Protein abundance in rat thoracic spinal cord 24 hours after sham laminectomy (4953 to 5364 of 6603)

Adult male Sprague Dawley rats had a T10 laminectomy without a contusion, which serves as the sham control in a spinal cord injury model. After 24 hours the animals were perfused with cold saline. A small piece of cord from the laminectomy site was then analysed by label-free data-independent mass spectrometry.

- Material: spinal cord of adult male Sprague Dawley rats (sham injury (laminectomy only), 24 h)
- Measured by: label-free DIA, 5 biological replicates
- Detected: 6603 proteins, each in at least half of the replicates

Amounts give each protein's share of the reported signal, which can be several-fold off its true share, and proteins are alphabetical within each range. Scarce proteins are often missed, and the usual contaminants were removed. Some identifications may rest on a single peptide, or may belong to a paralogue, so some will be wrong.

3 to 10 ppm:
{"gene": "Aasdhppt", "name": "L-aminoadipate-semialdehyde dehydrogenase-phosphopantetheinyl transferase"}
{"gene": "Abcb4", "name": "Phosphatidylcholine translocator ABCB4"}
{"gene": "Abcg3l3", "name": "ATP-binding cassette, subfamily G (WHITE), member 3-like 3"}
{"gene": "Abl2", "name": "Tyrosine-protein kinase"}
{"gene": "Accs", "name": "1-aminocyclopropane-1-carboxylate synthase"}
{"gene": "Acy3", "name": "N-acyl-aromatic-L-amino acid amidohydrolase (carboxylate-forming)"}
{"gene": "Adck5", "name": "AarF domain containing kinase 5"}
{"gene": "Adra1a", "name": "Alpha-1A adrenergic receptor"}
{"gene": "Afap1", "name": "Actin filament-associated protein 1"}
{"gene": "Agmo", "name": "Alkylglycerol monooxygenase"}
{"gene": "Agtpbp1", "name": "Cytosolic carboxypeptidase 1"}
{"gene": "Aif1", "name": "Allograft inflammatory factor 1"}
{"gene": "Aig1", "name": "Aig1 protein"}
{"gene": "Ak2-ps3", "name": "Adenylate kinase 2, mitochondrial"}
{"gene": "Akap1", "name": "A-kinase anchor protein 1, mitochondrial"}
{"gene": "Aktip", "name": "AKT-interacting protein"}
{"gene": "Alg10b", "name": "Dol-P-Glc:Glc(2)Man(9)GlcNAc(2)-PP-Dol alpha-1,2-glucosyltransferase"}
{"gene": "Alox5ap", "name": "Arachidonate 5-lipoxygenase-activating protein"}
{"gene": "Amfr", "name": "E3 ubiquitin-protein ligase AMFR"}
{"gene": "Ankrd50", "name": "Ankyrin repeat domain containing 50"}
{"gene": "Ap4m1", "name": "AP-4 complex subunit mu-1"}
{"gene": "Ap5z1", "name": "Adaptor related protein complex 5 subunit zeta 1"}
{"gene": "Arfgap1", "name": "ADP-ribosylation factor GTPase-activating protein 1"}
{"gene": "Arl10", "name": "ADP-ribosylation factor like GTPase 10"}
{"gene": "Arl15", "name": "ADP-ribosylation factor-like protein 15"}
{"gene": "Arl5a", "name": "ADP-ribosylation factor-like protein 5A"}
{"gene": "Art3", "name": "NAD(P)(+)--arginine ADP-ribosyltransferase"}
{"gene": "Asic1", "name": "Acid-sensing ion channel 1"}
{"gene": "Ate1", "name": "Arginyl-tRNA--protein transferase 1"}
{"gene": "B3galnt1", "name": "UDP-GalNAc:beta-1,3-N-acetylgalactosaminyltransferase 1"}
{"gene": "B3glct", "name": "Beta-1,3-glucosyltransferase"}
{"gene": "Bcap29", "name": "B-cell receptor-associated protein"}
{"gene": "Bloc1s2", "name": "Biogenesis of lysosome-related organelles complex-1 subunit 2"}
{"gene": "Bmpr2", "name": "Bone morphogenetic protein receptor type-2"}
{"gene": "Btd", "name": "Biotinidase"}
{"gene": "C1qa", "name": "Complement C1q subcomponent subunit A"}
{"gene": "C1qc", "name": "Complement C1q subcomponent subunit C"}
{"gene": "Ca1", "name": "Carbonic anhydrase 1"}
{"gene": "Ca5b", "name": "Carbonic anhydrase 5B, mitochondrial"}
{"gene": "Cacna1a", "name": "Voltage-dependent P/Q-type calcium channel subunit alpha-1A"}
{"gene": "Cadps2", "name": "Calcium dependent secretion activator 2"}
{"gene": "Cbr3", "name": "Carbonyl reductase [NADPH] 3"}
{"gene": "Ccdc85a", "name": "Coiled-coil domain containing 85A"}
{"gene": "Cd2bp2", "name": "CD2 antigen cytoplasmic tail-binding protein 2"}
{"gene": "Cdc5l", "name": "Cell division cycle 5-like protein"}
{"gene": "Cdh5", "name": "Cadherin-5"}
{"gene": "Cebpzos", "name": "CEBPZ opposite strand"}
{"gene": "Cep97", "name": "Centrosomal protein of 97 kDa"}
{"gene": "Cherp", "name": "Calcium homeostasis endoplasmic reticulum protein"}
{"gene": "Chgb", "name": "Secretogranin-1"}
{"gene": "Chrm2", "name": "Muscarinic acetylcholine receptor M2"}
{"gene": "Ciao2b", "name": "Cytosolic iron-sulfur assembly component 2B"}
{"gene": "Clec16a", "name": "C-type lectin domain containing 16A"}
{"gene": "Cln8", "name": "Protein CLN8"}
{"gene": "Clptm1l", "name": "Lipid scramblase CLPTM1L"}
{"gene": "Cmc4", "name": "Cx9C motif-containing protein 4"}
{"gene": "Cnnm1", "name": "Metal transporter"}
{"gene": "Coa7", "name": "Cytochrome c oxidase assembly factor 7"}
{"gene": "Cog1", "name": "Conserved oligomeric Golgi complex subunit 1"}
{"gene": "Cog2", "name": "Conserved oligomeric Golgi complex subunit 2"}
{"gene": "Cog4", "name": "Conserved oligomeric Golgi complex subunit 4"}
{"gene": "Col4a2", "name": "Collagen type IV alpha 2 chain"}
{"gene": "Colgalt1", "name": "procollagen galactosyltransferase"}
{"gene": "Commd1", "name": "COMM domain-containing protein 1"}
{"gene": "Cops7b", "name": "COP9 signalosome subunit 7B"}
{"gene": "Cox15", "name": "Cytochrome c oxidase assembly homolog COX15"}
{"gene": "Cptp", "name": "Ceramide-1-phosphate transfer protein"}
{"gene": "Creld2", "name": "Protein disulfide isomerase Creld2"}
{"gene": "Crip1", "name": "Cysteine-rich protein 1"}
{"gene": "Crot", "name": "Peroxisomal carnitine O-octanoyltransferase"}
{"gene": "Crppa", "name": "D-ribitol-5-phosphate cytidylyltransferase"}
{"gene": "Crtc1", "name": "CREB-regulated transcription coactivator 1"}
{"gene": "Crybb1", "name": "Beta-crystallin B1"}
{"gene": "Csdc2", "name": "Cold shock domain-containing protein C2"}
{"gene": "Csf1r", "name": "Macrophage colony-stimulating factor 1 receptor"}
{"gene": "Csnk1g1", "name": "Casein kinase I isoform gamma-1"}
{"gene": "Csrp2", "name": "Cysteine and glycine-rich protein 2"}
{"gene": "Ctbs", "name": "Di-N-acetylchitobiase"}
{"gene": "Ctsc", "name": "Dipeptidyl peptidase 1"}
{"gene": "Cyp4x1", "name": "Cytochrome P450 4X1"}
{"gene": "Dchs1", "name": "Protocadherin-16"}
{"gene": "Dcp1a", "name": "5'-(N(7)-methylguanosine 5'-triphospho)-[mRNA] hydrolase"}
{"gene": "Ddi2", "name": "DNA damage inducible 1 homolog 2"}
{"gene": "Ddr1", "name": "Epithelial discoidin domain-containing receptor 1"}
{"gene": "Ddx21", "name": "Nucleolar RNA helicase 2"}
{"gene": "Decr2", "name": "Peroxisomal 2,4-dienoyl-CoA reductase [(3E)-enoyl-CoA-producing]"}
{"gene": "Dennd2c", "name": "DENN domain containing 2C"}
{"gene": "Disp2", "name": "Protein dispatched homolog 2"}
{"gene": "Dlgap3", "name": "Disks large-associated protein 3"}
{"gene": "Dnajc8", "name": "DnaJ homolog subfamily C member 8"}
{"gene": "Dock2", "name": "Dedicator of cytokinesis 2"}
{"gene": "Dop1a", "name": "DOP1 leucine zipper like protein A"}
{"gene": "Dpagt1", "name": "UDP-N-acetylglucosamine--dolichyl-phosphate N-acetylglucosaminephosphotransferase"}
{"gene": "Dtymk", "name": "Thymidylate kinase"}
{"gene": "Dvl1", "name": "Segment polarity protein dishevelled homolog DVL-1"}
{"gene": "Dyrk1a", "name": "Dual specificity tyrosine-phosphorylation-regulated kinase 1A"}
{"gene": "Edem3", "name": "alpha-1,2-Mannosidase"}
{"gene": "Eif2ak2", "name": "Interferon-induced, double-stranded RNA-activated protein kinase"}
{"gene": "Eif2ak4", "name": "eIF-2-alpha kinase GCN2"}
{"gene": "Elfn2", "name": "Extracellular leucine-rich repeat and fibronectin type III domain containing 2"}
{"gene": "Elp5", "name": "Elongator complex protein 5"}
{"gene": "Endog", "name": "Endonuclease"}
{"gene": "ENSRNOG00000067472", "name": "Peroxisomal biogenesis factor 19"}
{"gene": "ENSRNOG00000068816", "name": "Large ribosomal subunit protein mL50"}
{"gene": "Epn3", "name": "Epsin-3"}
{"gene": "Esam", "name": "Endothelial cell-selective adhesion molecule"}
{"gene": "Eva1a", "name": "Eva-1 homolog A, regulator of programmed cell death"}
{"gene": "Exoc6", "name": "Exocyst complex component 6"}
{"gene": "Exosc6", "name": "Exosome complex component MTR3"}
{"gene": "Extl2", "name": "Exostosin-like 2"}
{"gene": "F3", "name": "Tissue factor"}
{"gene": "Faim", "name": "Fas apoptotic inhibitory molecule 1"}
{"gene": "Fam131b", "name": "Protein FAM131B"}
{"gene": "Fam169a", "name": "Family with sequence similarity 169, member A"}
{"gene": "Fars2", "name": "Phenylalanine--tRNA ligase, mitochondrial"}
{"gene": "Fbxl16", "name": "F-box/LRR-repeat protein 16"}
{"gene": "Fbxo31", "name": "F-box only protein 31"}
{"gene": "Fem1b", "name": "Protein fem-1 homolog B"}
{"gene": "Fetub", "name": "Fetuin-B"}
{"gene": "Fez1", "name": "Fasciculation and elongation protein zeta-1"}
{"gene": "Fgf2", "name": "Fibroblast growth factor 2"}
{"gene": "Fhip2a", "name": "FHF complex subunit HOOK interacting protein 2A"}
{"gene": "Fhl3", "name": "Four and a half LIM domains protein 3"}
{"gene": "Fkbp10", "name": "peptidylprolyl isomerase"}
{"gene": "Fkbp9", "name": "Peptidyl-prolyl cis-trans isomerase FKBP9"}
{"gene": "Fpgt", "name": "Fucose-1-phosphate guanylyltransferase"}
{"gene": "Fstl1", "name": "Follistatin-related protein 1"}
{"gene": "Fth1-ps5", "name": "Ferritin"}
{"gene": "Fuom", "name": "Fucose mutarotase"}
{"gene": "Fut8", "name": "Alpha-(1,6)-fucosyltransferase"}
{"gene": "G4", "name": "Uncharacterized protein C6orf47 homolog"}
{"gene": "Gabrb2", "name": "Gamma-aminobutyric acid receptor subunit beta-2"}
{"gene": "Gdpgp1", "name": "GDP-D-glucose phosphorylase 1"}
{"gene": "Gfod2", "name": "Glucose-fructose oxidoreductase domain-containing protein 2"}
{"gene": "Ggt5", "name": "Glutathione hydrolase 5 proenzyme"}
{"gene": "Gigyf2", "name": "GRB10 interacting GYF protein 2"}
{"gene": "Gnl3l", "name": "Guanine nucleotide-binding protein-like 3-like protein"}
{"gene": "Golga1", "name": "Golgin subfamily A member 1"}
{"gene": "Golim4", "name": "Golgi integral membrane protein 4"}
{"gene": "Gorasp1", "name": "Golgi reassembly-stacking protein 1"}
{"gene": "Gpc4", "name": "Glypican 4"}
{"gene": "Gpc6", "name": "Glypican 6"}
{"gene": "Gpr107", "name": "Protein GPR107"}
{"gene": "Gpr62", "name": "G-protein coupled receptor 62"}
{"gene": "Gprin1", "name": "G protein-regulated inducer of neurite outgrowth 1"}
{"gene": "Gramd2b", "name": "GRAM domain-containing protein 2B"}
{"gene": "Grm4", "name": "Metabotropic glutamate receptor 4"}
{"gene": "H1f10", "name": "H1.10 linker histone"}
{"gene": "H6pd", "name": "GDH/6PGL endoplasmic bifunctional protein"}
{"gene": "Hecw1", "name": "HECT-type E3 ubiquitin transferase"}
{"gene": "Hgsnat", "name": "Heparan-alpha-glucosaminide N-acetyltransferase"}
{"gene": "Hmox1", "name": "Heme oxygenase 1"}
{"gene": "Hs2st1", "name": "Heparan sulfate 2-O-sulfotransferase 1"}
{"gene": "Hycc1", "name": "Hyccin PI4KA lipid kinase complex subunit 1"}
{"gene": "Hypk", "name": "Huntingtin interacting protein K"}
{"gene": "Ica1", "name": "Islet cell autoantigen 1"}
{"gene": "Icam2", "name": "Intercellular adhesion molecule 2"}
{"gene": "Ids", "name": "Iduronate 2-sulfatase"}
{"gene": "Ift27", "name": "Intraflagellar transport protein 27 homolog"}
{"gene": "Igfbp7", "name": "Insulin-like growth factor-binding protein 7"}
{"gene": "Igg-2a", "name": "Ig gamma-2A chain C region"}
{"gene": "Ighmbp2", "name": "DNA-binding protein SMUBP-2"}
{"gene": "Il36a", "name": "Interleukin-1"}
{"gene": "Il6st", "name": "Interleukin-6 receptor subunit beta"}
{"gene": "Ints3", "name": "Integrator complex subunit 3"}
{"gene": "Ipo11", "name": "Importin-11"}
{"gene": "Irf3", "name": "Interferon regulatory factor 3"}
{"gene": "Itih2", "name": "Inter-alpha-trypsin inhibitor heavy chain 2"}
{"gene": "Itih4", "name": "Inter-alpha-trypsin inhibitor heavy chain 4"}
{"gene": "Itpkb", "name": "Inositol-trisphosphate 3-kinase B"}
{"gene": "Jakmip2", "name": "Janus kinase and microtubule interacting protein 2"}
{"gene": "Kcnj3", "name": "G protein-activated inward rectifier potassium channel 1"}
{"gene": "Kcnma1", "name": "Calcium-activated potassium channel subunit alpha-1"}
{"gene": "Kctd21", "name": "Potassium channel tetramerization domain containing 21"}
{"gene": "Kctd7", "name": "BTB/POZ domain-containing protein KCTD7"}
{"gene": "Kdelr1", "name": "ER lumen protein-retaining receptor 1"}
{"gene": "Kif1c", "name": "Kinesin-like protein KIF1C"}
{"gene": "Ldah", "name": "Lipid droplet-associated hydrolase"}
{"gene": "Ldhd", "name": "Probable D-lactate dehydrogenase, mitochondrial"}
{"gene": "Lemd3", "name": "Inner nuclear membrane protein Man1"}
{"gene": "Leprotl1", "name": "Leptin receptor overlapping transcript-like 1"}
{"gene": "Limk2", "name": "LIM domain kinase 2"}
{"gene": "Lingo1", "name": "Leucine rich repeat and Ig domain containing 1"}
{"gene": "Litaf", "name": "Lipopolysaccharide-induced tumor necrosis factor-alpha factor homolog"}
{"gene": "Lmcd1", "name": "LIM and cysteine-rich domains protein 1"}
{"gene": "Lmod1", "name": "Leiomodin-1"}
{"gene": "Lrch1", "name": "Leucine rich repeats and calponin homology domain containing 1"}
{"gene": "Lrrc49", "name": "Leucine-rich repeat-containing protein 49"}
{"gene": "Lrrn1", "name": "Leucine-rich repeat neuronal protein 1"}
{"gene": "Lsp1", "name": "Lymphocyte-specific protein 1"}
{"gene": "Ltbr", "name": "Lymphotoxin beta receptor"}
{"gene": "Lypd1", "name": "Ly6/PLAUR domain-containing protein 1"}
{"gene": "Lyz1", "name": "Lysozyme C-1"}
{"gene": "Maged2", "name": "Melanoma-associated antigen D1"}
{"gene": "Manba", "name": "Beta-mannosidase"}
{"gene": "Map2k5", "name": "Dual specificity mitogen-activated protein kinase kinase 5"}
{"gene": "Map4k2", "name": "Mitogen-activated protein kinase kinase kinase kinase"}
{"gene": "Mark4", "name": "MAP/microtubule affinity-regulating kinase 4"}
{"gene": "Matk", "name": "Megakaryocyte-associated tyrosine-protein kinase"}
{"gene": "Med28", "name": "Mediator of RNA polymerase II transcription subunit 28"}
{"gene": "Mertk", "name": "Tyrosine-protein kinase Mer"}
{"gene": "Mettl26", "name": "Methyltransferase-like 26"}
{"gene": "Mfsd1", "name": "Lysosomal dipeptide transporter MFSD1"}
{"gene": "Mid2", "name": "RING-type E3 ubiquitin transferase"}
{"gene": "Mme", "name": "Neprilysin"}
{"gene": "Mre11", "name": "Double-strand break repair protein MRE11"}
{"gene": "Mrgprf", "name": "Mas-related G-protein coupled receptor member F"}
{"gene": "Mrpl17", "name": "Large ribosomal subunit protein bL17m"}
{"gene": "Mrpl28", "name": "Large ribosomal subunit protein bL28m"}
{"gene": "Mrpl55", "name": "Mitochondrial ribosomal protein L55"}
{"gene": "Mrps21", "name": "Mitochondrial ribosomal protein S21"}
{"gene": "Mrps5", "name": "Small ribosomal subunit protein uS5m"}
{"gene": "Mthfs", "name": "5-formyltetrahydrofolate cyclo-ligase"}
{"gene": "Mx1", "name": "Interferon-induced GTP-binding protein Mx1"}
{"gene": "Myh8", "name": "Myosin-8"}
{"gene": "Myl12b", "name": "Myosin regulatory light chain 12B"}
{"gene": "Nacc1", "name": "Nucleus accumbens-associated protein 1"}
{"gene": "Nadk", "name": "NAD kinase"}
{"gene": "Nat1", "name": "Arylamine N-acetyltransferase 1"}
{"gene": "Neu1", "name": "Sialidase-1"}
{"gene": "Nf2", "name": "Merlin"}
{"gene": "Nfic", "name": "Nuclear factor 1"}
{"gene": "Nfkb1", "name": "Nuclear factor NF-kappa-B p105 subunit"}
{"gene": "Ninj1", "name": "Ninjurin-1"}
{"gene": "Nipal3", "name": "NIPA-like domain containing 3"}
{"gene": "Nprl2", "name": "NPR2-like, GATOR1 complex subunit"}
{"gene": "Nprl3", "name": "GATOR complex protein NPRL3"}
{"gene": "Nrgn", "name": "Neurogranin"}
{"gene": "Nt5c1a", "name": "5'-nucleotidase, cytosolic IA"}
{"gene": "Ntng1", "name": "Netrin-G1"}
{"gene": "Nudcd1", "name": "NudC domain-containing protein 1"}
{"gene": "Nudcd2", "name": "NudC domain-containing protein 2"}
{"gene": "Nudt21", "name": "Cleavage and polyadenylation specificity factor subunit 5"}
{"gene": "Numb", "name": "Protein numb homolog"}
{"gene": "Nup160", "name": "Nucleoporin 160"}
{"gene": "Nup188", "name": "Nucleoporin NUP188"}
{"gene": "Nup37", "name": "Nucleoporin Nup37"}
{"gene": "Oas1a", "name": "2'-5'-oligoadenylate synthase 1A"}
{"gene": "Oxnad1", "name": "Oxidoreductase NAD-binding domain-containing protein 1"}
{"gene": "P01836", "name": "Ig kappa chain C region, A allele"}
{"gene": "P33monox", "name": "Putative monooxygenase p33MONOX"}
{"gene": "Pabpc1l2b", "name": "RRM domain-containing protein"}
{"gene": "Paf1", "name": "RNA polymerase II-associated factor 1 homolog"}
{"gene": "Palld", "name": "Palladin"}
{"gene": "Parg", "name": "Poly(ADP-ribose) glycohydrolase"}
{"gene": "Parp3", "name": ""}
{"gene": "Patj", "name": "InaD-like protein"}
{"gene": "Pcdh10", "name": "Protocadherin 10"}
{"gene": "Pcdh7", "name": "Protocadherin 7"}
{"gene": "Pcp4l1", "name": "Purkinje cell protein 4-like 1"}
{"gene": "Pcsk1", "name": "Neuroendocrine convertase 1"}
{"gene": "Pdcl3", "name": "Phosducin-like protein 3"}
{"gene": "Pde8a", "name": "Phosphodiesterase"}
{"gene": "Pdlim7", "name": "PDZ and LIM domain protein 7"}
{"gene": "Pex2", "name": "Peroxisome biogenesis factor 2"}
{"gene": "Pex6", "name": "Peroxisomal ATPase PEX6"}
{"gene": "Pfn3", "name": "Profilin-3"}
{"gene": "Pgbd5", "name": "PiggyBac transposable element derived 5"}
{"gene": "Phf5a", "name": "PHD finger-like domain-containing protein 5A"}
{"gene": "Phlda1", "name": "Pleckstrin homology-like domain family A member 1"}
{"gene": "Pi4kb", "name": "Phosphatidylinositol 4-kinase beta"}
{"gene": "Pigg", "name": "GPI ethanolamine phosphate transferase 2"}
{"gene": "Pik3ca", "name": "Phosphatidylinositol 4,5-bisphosphate 3-kinase catalytic subunit alpha isoform"}
{"gene": "Pik3cb", "name": "Phosphatidylinositol 4,5-bisphosphate 3-kinase catalytic subunit beta isoform"}
{"gene": "Pisd", "name": "Phosphatidylserine decarboxylase proenzyme, mitochondrial"}
{"gene": "Plaat3", "name": "Phospholipase A and acyltransferase 3"}
{"gene": "Plat", "name": "Tissue-type plasminogen activator"}
{"gene": "Plek", "name": "Pleckstrin"}
{"gene": "Plekhm2", "name": "Pleckstrin homology domain-containing family M member 2"}
{"gene": "Plg", "name": "Plasminogen"}
{"gene": "Plp2", "name": "Proteolipid protein 2"}
{"gene": "Plpp1", "name": "Phospholipid phosphatase 1"}
{"gene": "Plppr2", "name": "Phospholipid phosphatase-related protein type 2"}
{"gene": "Pm20d1", "name": "N-fatty-acyl-amino acid synthase/hydrolase PM20D1"}
{"gene": "Pnma2", "name": "PNMA family member 2"}
{"gene": "Pnn", "name": "Pinin"}
{"gene": "Podxl2", "name": "Podocalyxin-like 2"}
{"gene": "Polr1c", "name": "DNA-directed RNA polymerases I and III subunit RPAC1"}
{"gene": "Ppp1r12c", "name": "Protein phosphatase 1 regulatory subunit"}
{"gene": "Ppp1r3e", "name": "Protein phosphatase 1 regulatory subunit 3E"}
{"gene": "Ppp1r3g", "name": "Protein phosphatase 1, regulatory subunit 3G"}
{"gene": "Ppp2cb", "name": "Serine/threonine-protein phosphatase 2A catalytic subunit beta isoform"}
{"gene": "Ppp4r1", "name": "Serine/threonine-protein phosphatase 4 regulatory subunit 1"}
{"gene": "Prickle2", "name": "Prickle planar cell polarity protein 2"}
{"gene": "Prkcq", "name": "Protein kinase C theta type"}
{"gene": "Prpf40a", "name": "Pre-mRNA-processing factor 40 homolog A"}
{"gene": "Prrt1", "name": "Proline-rich transmembrane protein 1"}
{"gene": "Prrt3", "name": "Proline-rich transmembrane protein 3"}
{"gene": "Psen2", "name": "Presenilin-2"}
{"gene": "Psme4", "name": "Proteasome activator complex subunit 4"}
{"gene": "Ptprc", "name": "Receptor-type tyrosine-protein phosphatase C"}
{"gene": "Ptprm", "name": "protein-tyrosine-phosphatase"}
{"gene": "Pum1", "name": "Pumilio homolog 1"}
{"gene": "Pusl1", "name": "tRNA pseudouridine synthase"}
{"gene": "Pxn", "name": "Paxillin"}
{"gene": "Pym1", "name": "PYM homolog 1, exon junction complex associated factor"}
{"gene": "Rab27a", "name": "Ras-related protein Rab-27A"}
{"gene": "Rab29", "name": "Ras-related protein Rab-7L1"}
{"gene": "Rab34", "name": "Ras-related protein Rab-34"}
{"gene": "Rab3ip", "name": "Rab-3A-interacting protein"}
{"gene": "Ralbp1", "name": "RalA-binding protein 1"}
{"gene": "Rars2", "name": "Probable arginine--tRNA ligase, mitochondrial"}
{"gene": "Rasgrp2", "name": "RAS guanyl-releasing protein 2"}
{"gene": "Rassf2", "name": "Ras association domain-containing protein 2"}
{"gene": "Rassf5", "name": "Ras association domain-containing protein 5"}
{"gene": "Rbck1", "name": "RanBP-type and C3HC4-type zinc finger-containing protein 1"}
{"gene": "Rbm10", "name": "RNA-binding protein 10"}
{"gene": "Rem2", "name": "GTP-binding protein REM 2"}
{"gene": "Rgs7bp", "name": "Regulator of G-protein signaling 7-binding protein"}
{"gene": "Rhof", "name": "Ras homolog family member F, filopodia associated"}
{"gene": "Rnase4", "name": "Ribonuclease 4"}
{"gene": "Rnf40", "name": "E3 ubiquitin-protein ligase BRE1B"}
{"gene": "Rpl36a", "name": "Large ribosomal subunit protein eL42"}
{"gene": "RragB", "name": "Ras-related GTP-binding protein B"}
{"gene": "Rundc3b", "name": "RUN domain-containing protein 3B"}
{"gene": "Samd4a", "name": "Protein Smaug homolog 1"}
{"gene": "Samhd1", "name": "Deoxynucleoside triphosphate triphosphohydrolase SAMHD1"}
{"gene": "Sarnp", "name": "SAP domain-containing ribonucleoprotein"}
{"gene": "Scamp2", "name": "Secretory carrier-associated membrane protein"}
{"gene": "Sdk2", "name": "Sidekick cell adhesion molecule 2"}
{"gene": "Septin10", "name": "Septin-10"}
{"gene": "Serpinc1", "name": "Antithrombin-III"}
{"gene": "Serpinf1", "name": "Serpin family F member 1"}
{"gene": "Serpini1", "name": "Neuroserpin"}
{"gene": "Sf3a2", "name": "Splicing factor 3A subunit 2"}
{"gene": "Sf3b4", "name": "Splicing factor 3B subunit 4"}
{"gene": "Shd", "name": "SH2 domain-containing adapter protein D"}
{"gene": "Slain1", "name": "SLAIN motif family, member 1"}
{"gene": "Slc15a4", "name": "Solute carrier family 15 member 4"}
{"gene": "Slc18a2", "name": "Synaptic vesicular amine transporter"}
{"gene": "Slc22a5", "name": "Organic cation/carnitine transporter 2"}
{"gene": "Slc27a2", "name": "Long-chain fatty acid transport protein 2"}
{"gene": "Slc33a1", "name": "Acetyl-coenzyme A transporter 1"}
{"gene": "Slc39a6", "name": "Zinc transporter ZIP6"}
{"gene": "Slc4a1", "name": "Band 3 anion transport protein"}
{"gene": "Slc4a7", "name": "Sodium bicarbonate cotransporter 3"}
{"gene": "Slc66a3", "name": "Solute carrier family 66 member 3"}
{"gene": "Slc6a2", "name": "Transporter"}
{"gene": "Smg7", "name": "Nonsense-mediated mRNA decay factor"}
{"gene": "Smim26", "name": "Small integral membrane protein 26"}
{"gene": "Smyd2", "name": "N-lysine methyltransferase SMYD2"}
{"gene": "Snrpa", "name": "U1 small nuclear ribonucleoprotein A"}
{"gene": "Snx32", "name": "Sorting nexin"}
{"gene": "Snx8", "name": "Sorting nexin-8"}
{"gene": "Spag1", "name": "Sperm-associated antigen 1"}
{"gene": "Spg11", "name": "SPG11 vesicle trafficking associated, spatacsin"}
{"gene": "Spns1", "name": "Protein spinster homolog 1"}
{"gene": "Spock3", "name": "Testican-3"}
{"gene": "Srgap1", "name": "SLIT-ROBO Rho GTPase-activating protein 1"}
{"gene": "Srpk1", "name": "SRSF protein kinase 1"}
{"gene": "Srrm1", "name": "Serine/arginine repetitive matrix protein 1"}
{"gene": "Srsf4", "name": "Serine and arginine rich splicing factor 4"}
{"gene": "Stac2", "name": "SH3 and cysteine-rich domain-containing protein 2"}
{"gene": "Stard3nl", "name": "STARD3 N-terminal like"}
{"gene": "Stat5a", "name": "Signal transducer and activator of transcription 5A"}
{"gene": "Stau2", "name": "Double-stranded RNA-binding protein Staufen homolog 2"}
{"gene": "Strada", "name": "STE20-related kinase adapter protein alpha"}
{"gene": "Swap70", "name": "Switch-associated protein 70"}
{"gene": "Szrd1", "name": "SUZ RNA-binding domain-containing"}
{"gene": "Tbc1d20", "name": "TBC1 domain family member 20"}
{"gene": "Tbc1d5", "name": "TBC1 domain family member 5"}
{"gene": "Tbx1", "name": "T-box transcription factor 10"}
{"gene": "Tcaf1", "name": "TRPM8 channel-associated factor 1"}
{"gene": "Tdrp", "name": "Testis development-related protein"}
{"gene": "Telo2", "name": "Telomere length regulation protein TEL2 homolog"}
{"gene": "Tgfa", "name": "Protransforming growth factor alpha"}
{"gene": "Th", "name": "Tyrosine 3-monooxygenase"}
{"gene": "Thoc2", "name": "THO complex subunit 2"}
{"gene": "Tlcd4", "name": "TLC domain containing 4"}
{"gene": "Tm6sf1", "name": "Transmembrane 6 superfamily member 1"}
{"gene": "Tmem106b", "name": "Transmembrane protein 106B"}
{"gene": "Tmem88b", "name": "Transmembrane protein 88B"}
{"gene": "Tmf1", "name": "TATA element modulatory factor 1"}
{"gene": "Tmppe", "name": "Transmembrane protein with metallophosphoesterase domain"}
{"gene": "Tnfrsf21", "name": "Tumor necrosis factor receptor superfamily member 21"}
{"gene": "Tnks1bp1", "name": "Tankyrase 1 binding protein 1"}
{"gene": "Top3b", "name": "DNA topoisomerase"}
{"gene": "Tor1aip2", "name": "Torsin-1A-interacting protein 2"}
{"gene": "Tp53inp2", "name": "Tumor protein p53-inducible nuclear protein 2"}
{"gene": "Tpk1", "name": "Thiamine pyrophosphokinase"}
{"gene": "Traf6", "name": "TNF receptor-associated factor 6"}
{"gene": "Triap1", "name": "TP53 regulated inhibitor of apoptosis 1"}
{"gene": "Tril", "name": "TLR4 interactor with leucine rich repeats"}
{"gene": "Trim21", "name": "E3 ubiquitin-protein ligase TRIM21"}
{"gene": "Trim67", "name": "Tripartite motif-containing protein 67"}
{"gene": "Trmt5", "name": "tRNA (guanine(37)-N1)-methyltransferase"}
{"gene": "Trmu", "name": "Mitochondrial tRNA-specific 2-thiouridylase 1"}
{"gene": "Trrap", "name": "Transformation/transcription domain-associated protein"}
{"gene": "Tspan14", "name": "Tetraspanin"}
{"gene": "Tspyl4", "name": "TSPY-like 4"}
{"gene": "Txnip", "name": "Thioredoxin-interacting protein"}
{"gene": "Tyk2", "name": "Tyrosine-protein kinase"}
{"gene": "Ubap2l", "name": "Ubiquitin associated protein 2-like"}
{"gene": "Ube2j1", "name": "Ubiquitin-conjugating enzyme E2 J1"}
{"gene": "Ubl7", "name": "Ubiquitin-like protein 7"}
{"gene": "Ubqln1", "name": "Ubiquilin-1"}
{"gene": "Uevld", "name": "UEV and lactate/malate dehyrogenase domains"}
{"gene": "Unc119b", "name": "Unc-119 lipid binding chaperone B"}
{"gene": "Uros", "name": "Uroporphyrinogen-III synthase"}
{"gene": "Usp11", "name": "Ubiquitin carboxyl-terminal hydrolase 11"}
{"gene": "Usp25", "name": "Ubiquitin carboxyl-terminal hydrolase 25"}
{"gene": "Vars2", "name": "Valine--tRNA ligase, mitochondrial"}
{"gene": "Vtn", "name": "Aa1018"}
{"gene": "Wasf3", "name": "Wiskott-Aldrich syndrome protein family member"}
{"gene": "Wdr6", "name": "tRNA (34-2'-O)-methyltransferase regulator WDR6"}
{"gene": "Ybx3", "name": "Y-box-binding protein 3"}
{"gene": "Zc3h15", "name": "Zinc finger CCCH domain-containing protein 15"}
{"gene": "Zdhhc5", "name": "Palmitoyltransferase ZDHHC5"}
{"gene": "Zdhhc9", "name": "Palmitoyltransferase"}
{"gene": "Zfand2b", "name": "AN1-type zinc finger protein 2B"}
{"gene": "Zfp428", "name": "Zinc finger protein 428"}
{"gene": "Zswim8", "name": "Zinc finger, SWIM-type containing 8"}